Cer 17:1;O2/28:0

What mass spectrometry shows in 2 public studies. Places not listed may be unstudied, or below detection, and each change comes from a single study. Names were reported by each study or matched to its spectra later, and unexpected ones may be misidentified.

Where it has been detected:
  ear skin (Mus musculus) [2 studies]
  feces (Mus musculus) [1 study]

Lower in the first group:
  Spade vs wild type at 8 weeks — ear skin of mice at 8 weeks of age — 1.5-fold (n=4)
  Spade vs wild type at 10 weeks — ear skin of mice at 10 weeks of age — 2.4-fold (n=3)